# Mus musculus Fignl1 – Fidgetin-like protein 1

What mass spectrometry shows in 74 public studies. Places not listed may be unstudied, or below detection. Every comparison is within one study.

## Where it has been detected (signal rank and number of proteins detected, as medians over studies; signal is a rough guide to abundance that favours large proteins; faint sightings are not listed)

* spermatocytes; #1900 of 7000 (1 study)
* spermatogonia; #2100 of 5900 (2 studies, 1900 to 2300)
* somites; #2600 of 7500 (1 study)
* pluripotent stem cells; #2500 of 7000 (1 study)
* CGR8 cells; #2300 of 6000 (1 study)
* BV-2 cells; #2500 of 6100 (2 studies, 1900 to 3000)
* posterior presomitic mesoderm; #2800 of 7400 (1 study)
* anterior presomitic mesoderm; #2900 of 7500 (1 study)
* E0771 cells; #2700 of 6000 (1 study)
* round spermatids; #3000 of 7000 (1 study)
* activated CD4+ T cells; #2600 of 4800 (1 study)
* embryonic stem cells; #2800 of 5300 (19 studies, middle half 2400 to 3100)
* MII oocytes; #2900 of 5200 (2 studies, 2400 to 3400)
* late 1-cell embryo; #2900 of 5200 (2 studies, 2500 to 3400)
* embryo; #3100 of 5400 (2 studies, 2400 to 3800)
* blood progenitor cells; #3900 of 8300 (1 study)
* Ba/F3 cells; #3300 of 5700 (1 study)
* ML-1 cells; #3700 of 7100 (1 study)
* embryonic fibroblasts; #3700 of 6600 (4 studies, 2700 to 4700)
* muscle stem cells; #3800 of 6900 (1 study)
* Neuro-2a cells; #3900 of 7200 (2 studies, 3500 to 4400)
* MutuDC cells; #3400 of 5200 (1 study)
* hematopoietic progenitor cells; #4000 of 6600 (1 study)
* testis; #4600 of 8600 (3 studies, 4300 to 4600)
* lung adenocarcinoma cells; #3700 of 5500 (1 study)
* head; #3800 of 5800 (1 study)
* MH22a cells; #3900 of 6300 (1 study)
* B16-F10 cells; #4300 of 7400 (1 study)
* Th2 cells; #4300 of 7200 (2 studies, 4100 to 4500)
* Th17 cells; #4100 of 6000 (1 study)
* CD8+ T cells; #4600 of 7100 (3 studies, 2600 to 5300)
* ovary; #5500 of 7900 (1 study)
* IMG microglial cells; #5700 of 8300 (1 study)
* spleen; #6000 of 8800 (2 studies, 5700 to 6200)

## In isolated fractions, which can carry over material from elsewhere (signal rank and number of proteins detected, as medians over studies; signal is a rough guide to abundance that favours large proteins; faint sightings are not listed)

* embryonic stem cells, chromatin; #1200 of 7900 (1 study)
* T-cell blasts, exosomes; #880 of 3500 (1 study)

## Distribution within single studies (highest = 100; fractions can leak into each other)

* MII oocytes 100, late 1-cell embryo 96, blastocyst 55, late 2-cell embryo 35, down to 4-cell embryo 18

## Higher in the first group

* primary B cells from mouse lymph nodes, activated in culture | LPS + IL-4 stimulation vs naive | quantified only in LPS + IL-4 (n=3)
* B cells purified from lymph nodes of adult C57BL/6 mice | anti-CD40 + IL-4 (40 h) vs naive | quantified only in CD40 + IL-4 (n=3)
* B cells purified from lymph nodes of adult C57BL/6 mice | anti-IgM (40 h) vs naive | quantified only in IgM (n=3)
* B cells purified from lymph nodes of adult C57BL/6 mice | anti-IgM + anti-CD40 (40 h) vs naive | quantified only in IgM + CD40 (n=3)
* B cells purified from lymph nodes of adult C57BL/6 mice | anti-IgM + anti-CD40 + IL-4 (40 h) vs naive | quantified only in IgM + CD40 + IL-4 (n=3)
* B cells purified from lymph nodes of adult C57BL/6 mice | anti-IgM + IL-4 (40 h) vs naive | quantified only in IgM + IL-4 (n=3)
* membrane fraction of bone marrow cells from INR leukemic mice cultured ex vivo | methyl beta-cyclodextrin (24 h) vs vehicle | 2.3× (n=3)
* membrane fraction of bone marrow cells from INR leukemic mice co-cultured with bone marrow endothelial cells | Compound 27 Elovl1 inhibitor (7 days) vs vehicle | 2× (n=3)
* activated OT-1 CD8 T cells expanded in culture from mouse lymph nodes, fixed and sorted by cell cycle phase | late G1 (high phospho-Rb) vs G0/early G1 (low phospho-Rb) | 1.9× (n=3)
* female 1.8 XX mouse embryonic stem cells | XO vs XX wild type | 1.5× (n=6)
* sorted male germ cells from mouse testis | zygotene vs leptotene spermatocytes | 1.6× (n=3)

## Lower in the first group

* splenic B cells from Cd23-cre mice activated for 24 h on CD40L-expressing feeder cells with IL-4 | Eif4a1 knockout vs wild type | 2× (n=3)
* splenic follicular B cells from mice, sorted and activated in culture with anti-IgM and IL-4 for 24 h | Myc knockout vs control | 2.1× (n=3)
* primary B cells from mouse lymph nodes, activated in culture | rapamycin vs no rapamycin, both with anti-IgM + anti-CD40 + IL-4 | 3.8× (n=3)
* splenic CD23+ B cells from mice, purified and stimulated in vitro | TLR9 ligand added vs none, in wild-type B cells stimulated with anti-IgM and anti-CD40 | 1.4× (n=4)
* splenic CD23+ B cells from mice, purified and stimulated in vitro | TLR9 ligand added vs none, in Rock1 knockout B cells stimulated with anti-IgM and anti-CD40 | 1.6× (n=4)
* subcellular fractions of mouse Ba/F3 cells expressing FLT3-ITD in the juxtamembrane domain | midostaurin (100 nM, 24 h) vs untreated | quantified only in JMD F2 untreated (n=3)
* tibial bone marrow of adult male C57BL/6JCrl mice | adenine-induced chronic kidney disease vs control diet, both vehicle-treated | 1.6× (n=5)
* mouse embryonic fibroblasts with non-phosphorylatable eIF2α (S51A, A/A) | 200 nM halofuginone (5 h) vs untreated, in eIF2α A/A cells | 1.3× (n=2)
* mouse EPP2 pancreatic cancer cells with doxycycline-induced Cas9 | Ctu1 knockout vs control, both with 50 nM rapamycin | 1.7× (n=5)
* mouse EPP2 pancreatic cancer cells with doxycycline-induced Cas9 | Elp3 knockout vs control, both with 50 nM rapamycin | 1.7× (n=5)
* mouse EPP2 pancreatic cancer cells with doxycycline-induced Cas9 | 50 nM rapamycin (40 h) vs DMSO in Ctu1 knockout cells | 1.6× (n=5)
* mouse Hepa1-6 hepatoma cells | 6-AN/Cys@ZIF-8 (24 h) vs untreated | 1.7× (n=4)
* testes of postnatal day 14 mice | Stra8-Cre Rnu11 (U11 snRNA) knockout vs control | 1.8× (n=3)

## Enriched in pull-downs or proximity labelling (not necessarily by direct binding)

* anti-HA pull-downs from mouse B3 pre-B cells | HA-IKZF1 wild-type pull-down vs control cells pull-down | quantified only in IKZF1 wild type (n=3)

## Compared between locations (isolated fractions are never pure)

* Mus musculus T-cell blasts | TIS vs parental cell lysate | quantified only in CD4 TIS (n=3)
* Mus musculus T-cell blasts | exosomes vs parental cell lysate | quantified only in CD4 exosomes (n=3)
* Mus musculus T-cell blasts | TIS vs parental cell lysate | quantified only in CD8 TIS (n=3)
* Mus musculus T-cell blasts | exosomes vs parental cell lysate | quantified only in CD8 exosomes (n=3)

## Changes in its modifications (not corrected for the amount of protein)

* S374 phosphorylation (Q8BPY9): mouse Ba/F3 pro-B cells expressing JAK2 V617F | Ybx1 shRNA knockdown vs non-targeting shRNA | 1.7× lower (n=4)
* S374 phosphorylation (Q8BPY9): Erk1-knockout, Erk2-null mouse embryonic stem cells expressing analogue-sensitive Erk2 Q103A and inducible cRAF-ErT2 | 4OHT induction of cRAF-ErT2 (2 h) vs non-induced, both with DMSO | 1.8× lower (n=3)
* S374 phosphorylation (UID30384): mouse IB10 embryonic stem cells | 1 Gy X-rays vs unirradiated, 5 min after irradiation | 1.9× higher (n=6)
* T33 phosphorylation (Q8BPY9): mouse embryonic stem cells grown in SILAC medium | etoposide (0.5 µM, 4 h) vs untreated | 2.1× lower (n=2)